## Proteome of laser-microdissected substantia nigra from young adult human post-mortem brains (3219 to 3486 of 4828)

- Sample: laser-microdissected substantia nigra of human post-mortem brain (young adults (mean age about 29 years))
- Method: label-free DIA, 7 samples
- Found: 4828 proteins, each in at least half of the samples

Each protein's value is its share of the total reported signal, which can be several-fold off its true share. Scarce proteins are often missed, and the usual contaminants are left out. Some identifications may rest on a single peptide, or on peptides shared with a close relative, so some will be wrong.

3219. COX15 (Heme A synthase COX15) | 14 ppm
3220. PLPPR3 (Phospholipid phosphatase-related protein type 3) | 14 ppm
3221. CCAR2 (Cell cycle and apoptosis regulator protein 2) | 14 ppm
3222. RBM39 (RNA-binding protein 39) | 14 ppm, detected in 6 of 7
3223. GLA (Alpha-galactosidase A) | 14 ppm
3224. CYP2S1 (Cytochrome P450 2S1) | 14 ppm
3225. CFAP20 (Cilia- and flagella-associated protein 20) | 14 ppm
3226. CFB (Complement factor B) | 14 ppm
3227. ARHGDIB (Rho GDP-dissociation inhibitor 2) | 14 ppm
3228. SLC15A2 (Solute carrier family 15 member 2) | 14 ppm
3229. ACY3 (N-acyl-aromatic-L-amino acid amidohydrolase (carboxylate-forming)) | 14 ppm
3230. EML1 (Echinoderm microtubule-associated protein-like 1) | 14 ppm
3231. PRMT8 (Protein arginine N-methyltransferase 8) | 14 ppm
3232. ALDH18A1 (Delta-1-pyrroline-5-carboxylate synthase) | 14 ppm
3233. CC2D1B (Coiled-coil and C2 domain-containing protein 1B) | 14 ppm
3234. RNF141 (RING finger protein 141) | 14 ppm
3235. PTK2B (Protein-tyrosine kinase 2-beta) | 14 ppm
3236. SRP72 (Signal recognition particle subunit SRP72) | 14 ppm
3237. SYNJ1 (Synaptojanin-1) | 13 ppm
3238. STIM1 (Stromal interaction molecule 1) | 13 ppm
3239. TMEM70 (Transmembrane protein 70, mitochondrial) | 13 ppm
3240. PTS (6-pyruvoyl tetrahydrobiopterin synthase) | 13 ppm
3241. RAPGEF2 (Rap guanine nucleotide exchange factor 2) | 13 ppm
3242. SEL1L (Protein sel-1 homolog 1) | 13 ppm
3243. MRPL14 (Large ribosomal subunit protein uL14m) | 13 ppm
3244. RPA3 (Replication protein A 14 kDa subunit) | 13 ppm, detected in 6 of 7
3245. RGN (Regucalcin) | 13 ppm
3246. MLST8 (Target of rapamycin complex subunit LST8) | 13 ppm
3247. STX17 (Syntaxin-17) | 13 ppm
3248. TECPR2 (Tectonin beta-propeller repeat-containing protein 2) | 13 ppm
3249. IRS2 (Insulin receptor substrate 2) | 13 ppm
3250. EPB41L5 (Band 4.1-like protein 5) | 13 ppm
3251. MAIP1 (m-AAA protease-interacting protein 1, mitochondrial) | 13 ppm
3252. NUDT21 (Cleavage and polyadenylation specificity factor subunit 5) | 13 ppm
3253. CNPY3 (Protein canopy homolog 3) | 13 ppm
3254. COX6A1 (Cytochrome c oxidase subunit 6A1, mitochondrial) | 13 ppm
3255. DENND5A (DENN domain-containing protein 5A) | 13 ppm
3256. MRPL43 (Large ribosomal subunit protein mL43) | 13 ppm
3257. ABCA2 (ATP-binding cassette sub-family A member 2) | 13 ppm
3258. RAB37 (Ras-related protein Rab-37) | 13 ppm, detected in 6 of 7
3259. LARP6 (La-related protein 6) | 13 ppm
3260. GOLGA7 (Golgin subfamily A member 7) | 13 ppm
3261. PEG10 (Retrotransposon-derived protein PEG10) | 13 ppm
3262. PITPNC1 (Cytoplasmic phosphatidylinositol transfer protein 1) | 13 ppm
3263. RPTOR (Regulatory-associated protein of mTOR) | 13 ppm
3264. TOR1AIP1 (Torsin-1A-interacting protein 1) | 13 ppm
3265. HSPBP1 (Hsp70-binding protein 1) | 13 ppm
3266. ZW10 (Centromere/kinetochore protein zw10 homolog) | 13 ppm
3267. SMDT1 (Essential MCU regulator, mitochondrial) | 13 ppm
3268. EMC3 (ER membrane protein complex subunit 3) | 13 ppm
3269. NOS1 (Nitric oxide synthase 1) | 13 ppm
3270. YIPF5 (Protein YIPF5) | 13 ppm
3271. BGN (Biglycan) | 13 ppm
3272. UBE2I (SUMO-conjugating enzyme UBC9) | 13 ppm, detected in 6 of 7
3273. GGT3P/GGT1 (Putative glutathione hydrolase 3 proenzyme) | 13 ppm
3274. H2AC21 (Histone H2A type 2-B) | 13 ppm
3275. UNC119B (Protein unc-119 homolog B) | 13 ppm, detected in 6 of 7
3276. SDC3 (Syndecan-3) | 13 ppm
3277. FBXL15 (F-box/LRR-repeat protein 15) | 13 ppm
3278. CP (Ceruloplasmin) | 13 ppm
3279. BUB3 (Mitotic checkpoint protein BUB3) | 13 ppm
3280. FAM169A (Soluble lamin-associated protein of 75 kDa) | 13 ppm
3281. APLP1 (Amyloid beta precursor like protein 1) | 13 ppm
3282. SEC24B (Protein transport protein Sec24B) | 13 ppm
3283. KNG1 (Kininogen-1) | 13 ppm
3284. SARM1 (NAD(+) hydrolase SARM1) | 13 ppm
3285. MRPS34 (Small ribosomal subunit protein mS34) | 13 ppm
3286. ACSL1 (Long-chain-fatty-acid--CoA ligase 1) | 13 ppm
3287. OSCP1 (Protein OSCP1) | 13 ppm
3288. NUP93 (Nuclear pore complex protein Nup93) | 13 ppm
3289. DGUOK (Deoxyguanosine kinase, mitochondrial) | 13 ppm
3290. CNNM1 (Metal transporter CNNM1) | 13 ppm
3291. NMRAL1 (NmrA-like family domain-containing protein 1) | 13 ppm
3292. PPP1R1A (Protein phosphatase 1 regulatory subunit 1A) | 13 ppm
3293. PSME2 (Proteasome activator complex subunit 2) | 13 ppm
3294. EML4 (Echinoderm microtubule-associated protein-like 4) | 13 ppm, detected in 6 of 7
3295. TMEM278 (Transmembrane protein 278) | 13 ppm, detected in 6 of 7
3296. IFT27 (Intraflagellar transport protein 27 homolog) | 13 ppm, detected in 6 of 7
3297. CTDNEP1 (CTD nuclear envelope phosphatase 1) | 13 ppm, detected in 6 of 7
3298. PPP2R5A (Serine/threonine-protein phosphatase 2A 56 kDa regulatory subunit alpha isoform) | 13 ppm
3299. GUCY1A1 (Guanylate cyclase soluble subunit alpha-1) | 13 ppm
3300. MEGF9 (Multiple epidermal growth factor-like domains protein 9) | 13 ppm
3301. RFK (Riboflavin kinase) | 13 ppm
3302. DRG2 (Developmentally-regulated GTP-binding protein 2) | 13 ppm
3303. JAKMIP3 (Janus kinase and microtubule-interacting protein 3) | 13 ppm
3304. TM9SF4 (Transmembrane 9 superfamily member 4) | 13 ppm, detected in 6 of 7
3305. FOLH1 (Glutamate carboxypeptidase 2) | 13 ppm
3306. GYS1 (Glycogen [starch] synthase, muscle) | 13 ppm
3307. PTRH2 (Peptidyl-tRNA hydrolase 2, mitochondrial) | 13 ppm
3308. CNNM2 (Metal transporter CNNM2) | 13 ppm
3309. LDHD (Probable D-lactate dehydrogenase, mitochondrial) | 13 ppm
3310. SLC2A6 (Solute carrier family 2, facilitated glucose transporter member 6) | 13 ppm
3311. LTF (Lactotransferrin) | 13 ppm, detected in 5 of 7
3312. BAD (Bcl2-associated agonist of cell death) | 13 ppm
3313. FBXO41 (F-box only protein 41) | 13 ppm, detected in 6 of 7
3314. KCNH1 (Voltage-gated delayed rectifier potassium channel KCNH1) | 13 ppm
3315. RPS27 (Small ribosomal subunit protein eS27) | 13 ppm
3316. VWF (von Willebrand factor) | 13 ppm
3317. PIR (Pirin) | 13 ppm, detected in 6 of 7
3318. CISD3 (CDGSH iron-sulfur domain-containing protein 3, mitochondrial) | 13 ppm
3319. DAO (D-amino-acid oxidase) | 13 ppm
3320. KIAA1217 (Sickle tail protein homolog) | 13 ppm
3321. METAP2 (Methionine aminopeptidase 2) | 13 ppm
3322. FBXO3 (F-box only protein 3) | 13 ppm
3323. STK11 (Serine/threonine-protein kinase STK11) | 13 ppm
3324. H2AZ1/H2AZ2 (Histone H2A.Z) | 13 ppm
3325. TRPV2 (Transient receptor potential cation channel subfamily V member 2) | 13 ppm
3326. ADCY8 (Adenylate cyclase type 8) | 13 ppm, detected in 6 of 7
3327. MRPL55 (Large ribosomal subunit protein mL55) | 13 ppm, detected in 6 of 7
3328. DENND11 (DENN domain-containing protein 11) | 13 ppm
3329. RCAN2 (Calcipressin-2) | 13 ppm
3330. PPP1R9B (Neurabin-2) | 13 ppm
3331. MRPS33 (Small ribosomal subunit protein mS33) | 13 ppm, detected in 6 of 7
3332. SSRP1 (FACT complex subunit SSRP1) | 13 ppm, detected in 5 of 7
3333. PFKFB2 (6-phosphofructo-2-kinase/fructose-2,6-bisphosphatase 2) | 13 ppm
3334. PLIN3 (Perilipin-3) | 13 ppm
3335. BLOC1S1 (Biogenesis of lysosome-related organelles complex 1 subunit 1) | 13 ppm
3336. BAG2 (BAG family molecular chaperone regulator 2) | 13 ppm, detected in 6 of 7
3337. DNAJB11 (DnaJ homolog subfamily B member 11) | 13 ppm
3338. KLK6 (Kallikrein-6) | 13 ppm
3339. TENM3 (Teneurin-3) | 13 ppm
3340. CUL2 (Cullin-2) | 13 ppm
3341. LMTK3 (Serine/threonine-protein kinase LMTK3) | 13 ppm
3342. GALC (Galactocerebrosidase) | 13 ppm
3343. VPS41 (Vacuolar protein sorting-associated protein 41 homolog) | 12 ppm
3344. TFRC (Transferrin receptor protein 1) | 12 ppm
3345. FABP6 (Gastrotropin) | 12 ppm, detected in 6 of 7
3346. TBC1D5 (TBC1 domain family member 5) | 12 ppm
3347. CHCHD7 (Coiled-coil-helix-coiled-coil-helix domain-containing protein 7) | 12 ppm, detected in 6 of 7
3348. BPHL (Serine hydrolase BPHL) | 12 ppm
3349. PIP4P1 (Type 1 phosphatidylinositol 4,5-bisphosphate 4-phosphatase) | 12 ppm
3350. SLC6A4 (Sodium-dependent serotonin transporter) | 12 ppm
3351. PJA2 (E3 ubiquitin-protein ligase Praja-2) | 12 ppm
3352. PIK3R4 (Phosphoinositide 3-kinase regulatory subunit 4) | 12 ppm, detected in 6 of 7
3353. PKP1 (Plakophilin-1) | 12 ppm
3354. DIAPH2 (Protein diaphanous homolog 2) | 12 ppm
3355. CCDC51 (Mitochondrial potassium channel) | 12 ppm
3356. TMX3 (Protein disulfide-isomerase TMX3) | 12 ppm
3357. LMNB1 (Lamin-B1) | 12 ppm
3358. MVK (Mevalonate kinase) | 12 ppm
3359. CNR1 (Cannabinoid receptor 1) | 12 ppm
3360. MRPS6 (Small ribosomal subunit protein bS6m) | 12 ppm, detected in 6 of 7
3361. PGS1 (CDP-diacylglycerol--glycerol-3-phosphate 3-phosphatidyltransferase, mitochondrial) | 12 ppm
3362. DEK (Protein DEK) | 12 ppm, detected in 6 of 7
3363. BAG5 (BAG family molecular chaperone regulator 5) | 12 ppm
3364. DUSP23 (Dual specificity protein phosphatase 23) | 12 ppm
3365. WDR26 (WD repeat-containing protein 26) | 12 ppm
3366. PHPT1 (14 kDa phosphohistidine phosphatase) | 12 ppm
3367. TBC1D4 (TBC1 domain family member 4) | 12 ppm
3368. SLC29A1 (Equilibrative nucleoside transporter 1) | 12 ppm
3369. OPLAH (5-oxoprolinase) | 12 ppm
3370. ATP13A1 (Endoplasmic reticulum transmembrane helix translocase) | 12 ppm
3371. ADPGK (ADP-dependent glucokinase) | 12 ppm
3372. UTRN (Utrophin) | 12 ppm
3373. GRM7 (Metabotropic glutamate receptor 7) | 12 ppm
3374. CAPN5 (Calpain-5) | 12 ppm
3375. TCAF1 (TRPM8 channel-associated factor 1) | 12 ppm
3376. PTPMT1 (Phosphatidylglycerophosphatase and protein-tyrosine phosphatase 1) | 12 ppm
3377. TMTC3 (Protein O-mannosyl-transferase TMTC3) | 12 ppm
3378. TAB1 (TGF-beta-activated kinase 1 and MAP3K7-binding protein 1) | 12 ppm, detected in 6 of 7
3379. SMYD5 (Protein-lysine N-trimethyltransferase SMYD5) | 12 ppm, detected in 6 of 7
3380. RBP1 (Retinol-binding protein 1) | 12 ppm
3381. HIF1AN (Hypoxia-inducible factor 1-alpha inhibitor) | 12 ppm, detected in 6 of 7
3382. SUPT16H (FACT complex subunit SPT16) | 12 ppm
3383. GGACT (Gamma-glutamylaminecyclotransferase) | 12 ppm
3384. CHP1 (Calcineurin B homologous protein 1) | 12 ppm
3385. ILF3 (Interleukin enhancer-binding factor 3) | 12 ppm
3386. RAB30 (Ras-related protein Rab-30) | 12 ppm
3387. EIF2B5 (Translation initiation factor eIF2B subunit epsilon) | 12 ppm
3388. BOLA1 (BolA-like protein 1) | 12 ppm, detected in 6 of 7
3389. NPHP1 (Nephrocystin-1) | 12 ppm, detected in 6 of 7
3390. ITGA3 (Integrin alpha-3) | 12 ppm, detected in 5 of 7
3391. PAK3 (Serine/threonine-protein kinase PAK 3) | 12 ppm
3392. DMD (Dystrophin) | 12 ppm
3393. MPC2 (Mitochondrial pyruvate carrier 2) | 12 ppm
3394. TMEM245 (Transmembrane protein 245) | 12 ppm
3395. WASHC2C/WASHC2A (WASH complex subunit 2C) | 12 ppm
3396. LXN (Latexin) | 12 ppm
3397. ARHGAP21 (Rho GTPase-activating protein 21) | 12 ppm
3398. MMAB (Corrinoid adenosyltransferase MMAB) | 12 ppm
3399. PDLIM3 (PDZ and LIM domain protein 3) | 12 ppm, detected in 6 of 7
3400. LACTB2 (Endoribonuclease LACTB2) | 12 ppm, detected in 6 of 7
3401. DDI2 (Protein DDI1 homolog 2) | 12 ppm
3402. CA11 (Carbonic anhydrase-related protein 11) | 12 ppm
3403. CACNG2 (Voltage-dependent calcium channel gamma-2 subunit) | 12 ppm
3404. CTH (Cystathionine gamma-lyase) | 12 ppm
3405. CPNE1 (Copine-1) | 12 ppm
3406. STX8 (Syntaxin-8) | 12 ppm
3407. ITM2B (Integral membrane protein 2B) | 12 ppm
3408. MX1 (Interferon-induced GTP-binding protein Mx1) | 12 ppm
3409. GNG10 (Guanine nucleotide-binding protein G(I)/G(S)/G(O) subunit gamma-10) | 12 ppm, detected in 5 of 7
3410. SOD3 (Extracellular superoxide dismutase [Cu-Zn]) | 12 ppm
3411. NUBP1 (Cytosolic Fe-S cluster assembly factor NUBP1) | 12 ppm
3412. USP47 (Ubiquitin carboxyl-terminal hydrolase 47) | 12 ppm
3413. SSR3 (Translocon-associated protein subunit gamma) | 12 ppm
3414. MAGI3 (Membrane-associated guanylate kinase, WW and PDZ domain-containing protein 3) | 12 ppm
3415. MYL9 (Myosin regulatory light polypeptide 9) | 12 ppm
3416. ARF6 (ADP-ribosylation factor 6) | 12 ppm
3417. DTD1 (D-aminoacyl-tRNA deacylase 1) | 12 ppm
3418. EXOC3 (Exocyst complex component 3) | 12 ppm, detected in 6 of 7
3419. STK24 (Serine/threonine-protein kinase 24) | 12 ppm
3420. GUCY1A2 (Guanylate cyclase soluble subunit alpha-2) | 12 ppm
3421. EARS2 (Nondiscriminating glutamyl-tRNA synthetase EARS2, mitochondrial) | 12 ppm
3422. SLC16A1 (Monocarboxylate transporter 1) | 12 ppm
3423. CIAO1 (Probable cytosolic iron-sulfur protein assembly protein CIAO1) | 12 ppm, detected in 6 of 7
3424. PANK2 (Pantothenate kinase 2, mitochondrial) | 12 ppm
3425. COQ8A (Atypical kinase COQ8A, mitochondrial) | 12 ppm
3426. PLG (Plasminogen) | 12 ppm
3427. TECR (Very-long-chain enoyl-CoA reductase) | 12 ppm
3428. KCTD8 (BTB/POZ domain-containing protein KCTD8) | 12 ppm
3429. WNK2 (Serine/threonine-protein kinase WNK2) | 12 ppm
3430. SPIRE1 (Protein spire homolog 1) | 12 ppm
3431. MSTO1 (Protein misato homolog 1) | 12 ppm
3432. NDUFB5 (NADH dehydrogenase [ubiquinone] 1 beta subcomplex subunit 5, mitochondrial) | 12 ppm, detected in 6 of 7
3433. TMEM181 (Transmembrane protein 181) | 12 ppm
3434. REXO2 (Oligoribonuclease, mitochondrial) | 12 ppm
3435. EMC10 (ER membrane protein complex subunit 10) | 12 ppm
3436. TRA2B (Transformer-2 protein homolog beta) | 12 ppm
3437. FLII (Protein flightless-1 homolog) | 12 ppm
3438. RANBP9 (Ran-binding protein 9) | 12 ppm, detected in 6 of 7
3439. ADRM1 (Proteasomal ubiquitin receptor ADRM1) | 12 ppm, detected in 6 of 7
3440. SRSF5 (Serine/arginine-rich splicing factor 5) | 12 ppm, detected in 4 of 7
3441. CTSA (Lysosomal protective protein) | 12 ppm
3442. S100A10 (Protein S100-A10) | 12 ppm, detected in 6 of 7
3443. SCLY (Selenocysteine lyase) | 12 ppm, detected in 6 of 7
3444. WDR45 (WD repeat domain phosphoinositide-interacting protein 4) | 12 ppm
3445. TIGAR (Fructose-2,6-bisphosphatase TIGAR) | 12 ppm
3446. SULT1A1 (Sulfotransferase 1A1) | 12 ppm
3447. MADD (MAP kinase-activating death domain protein) | 12 ppm
3448. VLDLR (Very low-density lipoprotein receptor) | 12 ppm, detected in 5 of 7
3449. FBXL20 (F-box/LRR-repeat protein 20) | 12 ppm
3450. FUNDC2 (FUN14 domain-containing protein 2) | 12 ppm, detected in 6 of 7
3451. MRPL27 (Large ribosomal subunit protein bL27m) | 12 ppm
3452. SELENOF (Selenoprotein F) | 12 ppm
3453. UBE2D1/UBE2D4 (Ubiquitin-conjugating enzyme E2 D1) | 12 ppm, detected in 5 of 7
3454. KCND3 (A-type voltage-gated potassium channel KCND3) | 12 ppm
3455. VPS8 (Vacuolar protein sorting-associated protein 8 homolog) | 12 ppm
3456. DGKE (Diacylglycerol kinase epsilon) | 12 ppm, detected in 6 of 7
3457. GABARAPL1 (Gamma-aminobutyric acid receptor-associated protein-like 1) | 12 ppm
3458. SERPINI1 (Neuroserpin) | 12 ppm
3459. PAPSS1 (Bifunctional 3'-phosphoadenosine 5'-phosphosulfate synthase 1) | 12 ppm
3460. RBMS1 (RNA-binding motif, single-stranded-interacting protein 1) | 12 ppm, detected in 6 of 7
3461. HDGFL3 (Hepatoma-derived growth factor-related protein 3) | 12 ppm
3462. HOGA1 (4-hydroxy-2-oxoglutarate aldolase, mitochondrial) | 12 ppm
3463. ZNF428 (Zinc finger protein 428) | 11 ppm
3464. TMEM119 (Transmembrane protein 119) | 11 ppm
3465. GIPC1 (PDZ domain-containing protein GIPC1) | 11 ppm
3466. ARHGEF6 (Rho guanine nucleotide exchange factor 6) | 11 ppm
3467. CDH10 (Cadherin-10) | 11 ppm
3468. VKORC1 (Vitamin K epoxide reductase complex subunit 1) | 11 ppm
3469. RER1 (Protein RER1) | 11 ppm, detected in 6 of 7
3470. TAPT1 (Transmembrane anterior posterior transformation protein 1 homolog) | 11 ppm
3471. AZGP1 (Zinc-alpha-2-glycoprotein) | 11 ppm
3472. ADORA1 (Adenosine receptor A1) | 11 ppm
3473. EHD2 (EH domain-containing protein 2) | 11 ppm
3474. HNRNPUL1 (Heterogeneous nuclear ribonucleoprotein U-like protein 1) | 11 ppm
3475. TMEM43 (Transmembrane protein 43) | 11 ppm
3476. QTRT1 (Queuine tRNA-ribosyltransferase catalytic subunit 1) | 11 ppm, detected in 6 of 7
3477. CTTNBP2 (Cortactin-binding protein 2) | 11 ppm
3478. STAMBP (STAM-binding protein) | 11 ppm
3479. CSNK1G1 (Casein kinase I isoform gamma-1) | 11 ppm
3480. USE1 (Vesicle transport protein USE1) | 11 ppm
3481. FKBP15 (FK506-binding protein 15) | 11 ppm
3482. MTIF2 (Translation initiation factor IF-2, mitochondrial) | 11 ppm
3483. PSMD5 (26S proteasome non-ATPase regulatory subunit 5) | 11 ppm
3484. TEX264 (Testis-expressed protein 264) | 11 ppm
3485. CPM (Carboxypeptidase M) | 11 ppm
3486. GPR89A/GPR89B (Golgi pH regulator A) | 11 ppm